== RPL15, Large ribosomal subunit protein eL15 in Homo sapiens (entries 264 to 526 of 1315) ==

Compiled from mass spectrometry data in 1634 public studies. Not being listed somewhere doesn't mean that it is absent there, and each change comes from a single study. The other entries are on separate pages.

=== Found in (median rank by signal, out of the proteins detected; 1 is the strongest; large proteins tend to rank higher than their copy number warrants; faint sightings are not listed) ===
- iPSC-derived astrocytes  rank 300 of 6800 (4 studies, 130 to 380)
- thyroid gland  rank 230 of 4000 (3 studies, 190 to 530)
- esophageal epithelium  rank 180 of 2500 (1 study)
- H226 cells  rank 210 of 3100 (1 study)
- stem cell-derived cerebral organoids  rank 280 of 5600 (1 study)
- olfactory neuroepithelial cells  rank 200 of 2900 (1 study)
- blood outgrowth endothelial cells  rank 340 of 8300 (1 study)
- luminal progenitor cells  rank 290 of 5800 (1 study)
- SK-N-SH cells (Homo sapiens with West Nile virus)  rank 210 of 3200 (1 study)
- dermal fibroblasts  rank 270 of 5300 (10 studies, middle half 210 to 330)
- KGN cells  rank 240 of 4100 (3 studies, 240 to 250)
- neural progenitor cells  rank 260 of 4700 (4 studies, 180 to 420)
- Calu-3 cells  rank 330 of 7400 (2 studies, 160 to 500)
- Kasumi-1 cells  rank 260 of 4500 (3 studies, 160 to 800)
- myoblasts (Homo sapiens with Zika virus)  rank 220 of 3300 (1 study)
- ovarian tumor  rank 330 of 7300 (3 studies, 300 to 460)
- PL45 cells  rank 190 of 2500 (1 study)
- Huh7 cells (Homo sapiens with Poliovirus)  rank 160 of 1800 (1 study)
- pancreatic islets  rank 260 of 4700 (3 studies, 250 to 320)
- low-grade serous ovarian cancer cells  rank 220 of 3400 (1 study)
- tumor pericytes  rank 290 of 5600 (1 study)
- Calu-3 cells (Homo sapiens with Severe acute respiratory syndrome coronavirus 2)  rank 340 of 7400 (4 studies, 160 to 2200)
- intrahepatic cholangiocarcinoma cell lines  rank 200 of 2700 (1 study)
- ERα-CALUX cells  rank 270 of 4700 (1 study)
- MIA PaCa-2 cells  rank 280 of 5100 (13 studies, middle half 160 to 420)
- Ramos cells  rank 260 of 4500 (5 studies, 57 to 320)
- iPSC-derived dopaminergic neurons  rank 370 of 8800 (1 study)
- liver endothelial cells  rank 360 of 8400 (1 study)
- activated CD4+ T cells  rank 230 of 3400 (1 study)
- skin tumor  rank 230 of 3500 (2 studies, 210 to 260)
- fibroblasts (Homo sapiens with Human betaherpesvirus 5)  rank 330 of 6900 (1 study)
- H292 cells  rank 160 of 1700 (1 study)
- ChiPS4 cells  rank 250 of 3900 (1 study)
- HCC1937 cells  rank 260 of 4100 (1 study)
- dermal lymphatic endothelial cells  rank 270 of 4600 (1 study)
- JHOC-5 cells  rank 330 of 6900 (2 studies, 130 to 530)
- jejunal enteroids  rank 330 of 6700 (1 study)
- aortic endothelial cells  rank 320 of 6100 (2 studies, 280 to 350)
- PC-3 cells  rank 310 of 5800 (10 studies, middle half 210 to 410)
- liver metastasis  rank 340 of 7000 (1 study)
- low-grade serous ovarian carcinoma cell lines  rank 300 of 5500 (1 study)
- podocytes  rank 210 of 2700 (2 studies, 190 to 230)
- CD4+ T cells  rank 300 of 5200 (4 studies, 230 to 480)
- RH36 cells  rank 270 of 4300 (1 study)
- MRC-5 cells  rank 240 of 3500 (3 studies, 230 to 780)
- colorectal cancer organoids  rank 330 of 6200 (3 studies, 220 to 1100)
- OCI cells  rank 220 of 2900 (1 study)
- differentiated SH-SY5Y cells  rank 150 of 1300 (1 study)
- iPSC-derived neurons  rank 340 of 6800 (6 studies, 240 to 500)
- AMO-1 cells  rank 260 of 3900 (2 studies)
- Ishikawa cells  rank 310 of 5400 (2 studies, 220 to 390)
- brain organoids (Homo sapiens with Oropouche virus)  rank 300 of 5200 (1 study)
- EA.hy926 cells  rank 380 of 7900 (2 studies, 230 to 520)
- meibomian gland carcinoma cells  rank 260 of 3800 (1 study)
- maternal-fetal contact region  rank 150 of 1200 (1 study)
- CD8+ T cells  rank 210 of 2400 (4 studies, 140 to 300)
- SU-DIPGXIII cells  rank 220 of 2600 (1 study)
- A431/CCKBR cells  rank 260 of 3500 (1 study)
- OECM-1 cells  rank 350 of 6700 (1 study)
- HPNE cells  rank 220 of 2600 (2 studies, 200 to 240)
- LUHMES cells  rank 300 of 4700 (2 studies, 120 to 480)
- melanoma tumor  rank 230 of 2700 (1 study)
- A-498 cells  rank 320 of 5300 (2 studies, 290 to 350)
- SUIT-2 cells  rank 210 of 2300 (2 studies, 190 to 230)
- myocardium  rank 230 of 2800 (1 study)
- MOLT-16 cells  rank 250 of 3400 (1 study)
- U-87 MG cells  rank 310 of 5200 (4 studies, 39 to 570)
- Huh7 cells (Homo sapiens with SARS coronavirus)  rank 350 of 6500 (1 study)
- H4 neuroglioma cells  rank 260 of 3500 (1 study)
- MDA-MB-231 cells  rank 280 of 4100 (39 studies, middle half 180 to 480)
- pericytes (Homo sapiens with Human immunodeficiency virus 1 with Severe acute respiratory syndrome coronavirus 2)  rank 360 of 6500 (1 study)
- SK-N-BE(2) cells  rank 360 of 6600 (2 studies, 330 to 390)
- T47D cells  rank 290 of 4300 (8 studies, middle half 220 to 330)
- SNU-387 cells  rank 350 of 6300 (2 studies, 240 to 470)
- iPSC-derived cardiomyocytes  rank 300 of 4600 (8 studies, middle half 250 to 510)
- colon organoids  rank 260 of 3300 (3 studies, 93 to 370)
- lung adenocarcinoma cells  rank 340 of 5600 (3 studies, 42 to 860)
- cardiac endothelial cells  rank 410 of 8400 (1 study)
- WM239A cells  rank 380 of 7200 (1 study)
- embryonic stem cells  rank 380 of 7100 (6 studies, 210 to 830)
- prostate cancer organoids  rank 380 of 7100 (1 study)
- HEL cells  rank 340 of 5500 (1 study)
- MCF7 cells  rank 290 of 4100 (38 studies, middle half 200 to 480)
- NT2-D1 cells  rank 320 of 4800 (1 study)
- SK-N-BE(2) cells (Homo sapiens with Human alphaherpesvirus 3)  rank 340 of 5600 (1 study)
- bone marrow-derived mesenchymal stromal cells  rank 120 of 650 (1 study)
- prostate tumor xenograft  rank 180 of 1500 (1 study)
- pancreatic stroma  rank 210 of 2000 (1 study)
- THP-1 cells  rank 310 of 4400 (20 studies, middle half 170 to 610)
- HPDE cells  rank 240 of 2500 (1 study)
- epidermal keratinocytes  rank 260 of 2900 (3 studies, 110 to 500)
- placenta barrier model  rank 400 of 7000 (1 study)
- OSU-CLL cells  rank 140 of 840 (1 study)
- keratinocytes  rank 300 of 4100 (6 studies, 89 to 720)
- myoblasts  rank 250 of 2700 (2 studies, 210 to 280)
- epithelial cells  rank 260 of 2900 (1 study)
- MO3.13 cells  rank 200 of 1800 (4 studies, 98 to 710)
- pericytes (Homo sapiens with Severe acute respiratory syndrome coronavirus 2)  rank 390 of 6500 (1 study)
- head and neck squamous cell carcinoma tumor  rank 460 of 9200 (1 study)
- bladder cancer cell lines  rank 340 of 4900 (1 study)
- OKF6/TERT1 cells  rank 310 of 4100 (1 study)
- granulosa cells  rank 310 of 4000 (4 studies, 260 to 520)
- HGEK-16 gingival keratinocytes  rank 270 of 3100 (1 study)
- pancreatic ductal adenocarcinoma cells  rank 180 of 1400 (1 study)
- iPSC-derived endothelial cells  rank 400 of 6700 (1 study)
- ACHN cells  rank 280 of 3400 (1 study)
- primary hepatocytes  rank 340 of 4900 (3 studies, 330 to 390)
- osteosarcoma cells  rank 410 of 7100 (1 study)
- A549 cells (Homo sapiens with Human adenovirus C serotype 5)  rank 360 of 5600 (1 study)
- colon  rank 290 of 3500 (10 studies, middle half 200 to 480)
- ECRF24 cells  rank 280 of 3300 (1 study)
- induced regulatory T cells  rank 290 of 3500 (1 study)
- WM-266-4 cells  rank 240 of 2500 (1 study)
- UM-UC-3 cells  rank 320 of 4100 (2 studies, 150 to 480)
- ascending colon  rank 240 of 2300 (1 study)
- NCH82 cells  rank 260 of 2600 (1 study)
- skin organoid epidermis  rank 420 of 7100 (1 study)
- HUVEC  rank 390 of 6000 (7 studies, 140 to 730)
- skull  rank 330 of 4200 (2 studies)
- bone marrow mesenchymal progenitor cells  rank 300 of 3500 (1 study)
- lung tumor  rank 350 of 4700 (5 studies, 310 to 1300)
- pluripotent stem cell-derived neurons  rank 320 of 4100 (1 study)
- HepAD38 cells  rank 340 of 4400 (1 study)
- olfactory mucosa  rank 290 of 3300 (1 study)
- C-33 A cells  rank 190 of 1400 (1 study)
- microglia  rank 430 of 7200 (1 study)
- BEAS-2B cells  rank 260 of 2500 (3 studies, 210 to 340)
- SeAx cells  rank 300 of 3500 (1 study)
- memory T cells  rank 380 of 5500 (1 study)
- stem cell-derived islets  rank 350 of 4700 (1 study)
- cardiac organoids  rank 370 of 5200 (2 studies, 260 to 480)
- HSC-6 cells  rank 290 of 3200 (1 study)
- diffuse intrinsic pontine glioma cells  rank 260 of 2600 (1 study)
- ovarian carcinoma  rank 340 of 4400 (1 study)
- THP-1 cells (Homo sapiens with Mycobacterium marinum)  rank 290 of 3100 (1 study)
- HaCaT cells  rank 260 of 2500 (9 studies, middle half 170 to 410)
- HGEK-16 gingival keratinocytes (Homo sapiens with Aggregatibacter aphrophilus with Aggregatibacter actinomycetemcomitans)  rank 300 of 3300 (1 study)
- triple-negative breast cancer cells  rank 250 of 2300 (1 study)
- RCC4 cells  rank 420 of 6300 (1 study)
- MNT-1 cells  rank 400 of 5800 (2 studies, 390 to 410)
- A1847 cells  rank 350 of 4400 (1 study)
- breast tumor  rank 300 of 3200 (9 studies, middle half 200 to 360)
- HGEK-16 gingival keratinocytes (Homo sapiens with Aggregatibacter aphrophilus)  rank 300 of 3300 (1 study)
- SK-OV-3 cells  rank 350 of 4400 (4 studies, 180 to 920)
- testicular peritubular cells  rank 270 of 2600 (2 studies, 140 to 390)
- honeycomb cyst airway  rank 320 of 3500 (1 study)
- brain microvascular endothelial cells  rank 370 of 4900 (5 studies, 130 to 420)
- bile duct  rank 280 of 2800 (2 studies, 210 to 350)
- stratum corneum  rank 320 of 3500 (1 study)
- foreskin fibroblasts  rank 290 of 3000 (3 studies, 210 to 1100)
- neural stem cell spheroids  rank 280 of 2600 (1 study)
- HPAC cells  rank 260 of 2400 (3 studies, 250 to 980)
- U2OS cells  rank 370 of 4800 (20 studies, middle half 240 to 560)
- iPSC-derived macrophages  rank 360 of 4500 (4 studies, 290 to 430)
- Caki-1 cells  rank 250 of 2200 (3 studies, 230 to 500)
- SU.86.86 cells  rank 480 of 7900 (1 study)
- cerebral organoids  rank 410 of 5700 (8 studies, middle half 350 to 480)
- Purkinje cells  rank 320 of 3400 (1 study)
- ReN-derived astrocytes  rank 260 of 2300 (1 study)
- 786-O cells  rank 220 of 1600 (3 studies, 170 to 630)
- bone marrow mesenchymal stromal cells  rank 380 of 4800 (2 studies, 370 to 390)
- WI-38 cells  rank 280 of 2500 (1 study)
- placental villi  rank 310 of 3200 (1 study)
- alveolar type 2 epithelial cells  rank 280 of 2600 (1 study)
- Caco-2 cells  rank 370 of 4500 (7 studies, 73 to 610)
- DKFZ-BT40 cells  rank 420 of 5600 (1 study)
- conventional CD4+ T cells  rank 300 of 3000 (1 study)
- HPAF-II cells  rank 340 of 3800 (2 studies, 270 to 420)
- HGEK-16 gingival keratinocytes (Homo sapiens with Aggregatibacter actinomycetemcomitans)  rank 320 of 3300 (1 study)
- T-ALL cells  rank 390 of 4800 (2 studies, 120 to 660)
- monocytes (Homo sapiens with Zika virus)  rank 300 of 2800 (1 study)
- T24 cells  rank 370 of 4400 (4 studies, 210 to 3000)
- teratoma  rank 330 of 3400 (1 study)
- osteoblasts  rank 470 of 7100 (1 study)
- C1R cells  rank 270 of 2200 (1 study)
- CD8+ T cell clones  rank 300 of 2800 (1 study)
- Huh1 cells  rank 430 of 5900 (2 studies, 150 to 710)
- Capan-2 cells  rank 280 of 2400 (3 studies, 250 to 490)
- placental villi (Homo sapiens with Zika virus)  rank 320 of 3200 (1 study)
- breast cell lines  rank 280 of 2300 (1 study)
- craniopharyngioma  rank 340 of 3600 (1 study)
- Huh7 cells (Homo sapiens with Severe acute respiratory syndrome coronavirus 2)  rank 440 of 5900 (2 studies, 330 to 550)
- RMG-1 cells  rank 290 of 2500 (1 study)
- iPSC-derived midbrain dopaminergic neurons  rank 470 of 6800 (2 studies, 190 to 760)
- brainstem organoids  rank 320 of 3000 (1 study)
- CD3+ T cells  rank 320 of 3100 (1 study)
- THP-1 macrophages  rank 330 of 3200 (11 studies, middle half 260 to 570)
- articular chondrocytes  rank 370 of 4000 (2 studies, 280 to 450)
- HaCaT cells (Homo sapiens with Human alphaherpesvirus 1)  rank 440 of 5800 (1 study)
- neural stem cells  rank 530 of 8400 (2 studies, 120 to 950)
- NCI-H838 cells  rank 330 of 3100 (1 study)
- HL-60 cells  rank 390 of 4600 (6 studies, 150 to 740)
- skin fibroblasts  rank 370 of 4100 (9 studies, middle half 310 to 490)
- bone marrow plasma cells  rank 410 of 4900 (2 studies, 110 to 720)
- RPMI-8226 cells  rank 460 of 6200 (2 studies, 140 to 780)
- A673 cells  rank 450 of 5900 (2 studies, 280 to 630)
- MKL-1 cells (Homo sapiens with Merkel cell polyomavirus)  rank 370 of 3900 (1 study)
- HCC827 cells  rank 400 of 4500 (2 studies, 310 to 490)
- Hs 766T cells  rank 290 of 2400 (2 studies, 220 to 370)
- patient-derived glioblastoma cells  rank 390 of 4100 (1 study)
- A549 cells (Homo sapiens with Influenza B virus)  rank 440 of 5300 (1 study)
- HFF-1 cells (Homo sapiens with Human betaherpesvirus 5)  rank 430 of 5100 (1 study)
- C-28/I2 cells  rank 380 of 3800 (1 study)
- iPSC-derived astrocytes (Homo sapiens with JC polyomavirus)  rank 530 of 7600 (1 study)
- AsPC-1 cells  rank 390 of 4000 (3 studies, 340 to 1200)
- P12-ICHIKAWA cells  rank 350 of 3300 (1 study)
- UMRC-2 cells  rank 300 of 2400 (1 study)
- Hs 578T cells  rank 460 of 5600 (2 studies, 250 to 670)
- H1688 cells  rank 290 of 2200 (1 study)
- giant cell tumor of bone cells  rank 520 of 7000 (1 study)
- lung microvascular endothelial cells  rank 420 of 4600 (1 study)
- gingival epithelial cells  rank 210 of 1100 (1 study)
- HSB-2 cells  rank 360 of 3300 (1 study)
- CCRF-CEM cells  rank 380 of 3600 (1 study)
- 1411H cells  rank 290 of 2100 (1 study)
- bone marrow reticulocytes  rank 260 of 1700 (1 study)
- hCMEC/D3 cells  rank 470 of 5500 (2 studies, 120 to 810)
- hTERT-BJ-5ta fibroblasts  rank 310 of 2300 (1 study)
- regulatory T cells  rank 360 of 3100 (1 study)
- KYSE-270 cells  rank 580 of 8300 (1 study)
- pancreatic stellate cells  rank 330 of 2600 (2 studies, 230 to 430)
- BT-474 cells  rank 490 of 5800 (4 studies, 130 to 1400)
- fibroblastic foci  rank 290 of 2000 (2 studies, 130 to 450)
- Caki-2 cells  rank 290 of 2100 (2 studies, 280 to 310)
- epithelium overlying fibroblastic foci  rank 320 of 2500 (1 study)
- CD4+CCR6+ T cells  rank 460 of 5000 (1 study)
- iPSC-derived microglia  rank 450 of 4800 (4 studies, 310 to 3400)
- fibroblasts (Homo sapiens with human cytomegalovirus)  rank 530 of 6600 (1 study)
- organotypic epidermis  rank 530 of 6700 (1 study)
- HUVEC-CS cells  rank 500 of 5900 (1 study)
- CFPAC-1 cells  rank 310 of 2200 (2 studies, 290 to 330)
- prostate  rank 450 of 4700 (2 studies, 160 to 750)
- bone marrow stromal stem cells  rank 400 of 3700 (1 study)
- induced neurons  rank 510 of 5900 (5 studies, 230 to 1500)
- germinal vesicle oocytes  rank 520 of 6000 (1 study)
- LN-229 cells  rank 300 of 2000 (2 studies, 250 to 350)
- distal colon  rank 270 of 1600 (1 study)
- synovial fibroblasts  rank 530 of 6000 (1 study)
- proximal colon  rank 270 of 1600 (1 study)
- cortical neurons  rank 320 of 2200 (1 study)
- kidney tubular epithelial cells  rank 660 of 9200 (1 study)
- DKFZ-BT66 cells  rank 520 of 5700 (1 study)
- MDA-MB-468 cells  rank 520 of 5600 (5 studies, 220 to 1100)
- differentiated neurons  rank 390 of 3200 (1 study)
- gingival fibroblasts (Homo sapiens with Human alphaherpesvirus 1)  rank 500 of 5200 (1 study)
- NT2 cells  rank 550 of 6100 (2 studies, 95 to 1000)
- ALL-SIL cells  rank 400 of 3300 (1 study)
- epidermis  rank 320 of 2100 (4 studies, 120 to 1200)
- iPS cells  rank 410 of 3400 (5 studies, 160 to 550)
- thymus  rank 390 of 3100 (1 study)
- neuroblastoma cells  rank 280 of 1600 (3 studies, 88 to 460)
- monocyte-derived macrophages  rank 440 of 3900 (10 studies, middle half 400 to 810)
- NCI-H1650 cells  rank 410 of 3300 (1 study)
- adrenal gland  rank 570 of 6300 (3 studies, 410 to 1000)
- macrophages  rank 430 of 3600 (2 studies, 270 to 590)
- colorectal tumor  rank 460 of 4000 (5 studies, 180 to 700)
- HCT-15 cells  rank 550 of 5900 (2 studies, 110 to 1000)
- thoracic aorta  rank 590 of 6800 (1 study)
- SiHa cells (Homo sapiens with Human papillomavirus type 16)  rank 450 of 3900 (1 study)
- intestinal organoid monolayers (Homo sapiens with microbial community)  rank 580 of 6300 (1 study)
- bone marrow stromal cells  rank 380 of 2800 (2 studies, 220 to 550)
- coronary artery smooth muscle cells  rank 440 of 3600 (2 studies, 430 to 440)
- small airway  rank 370 of 2600 (1 study)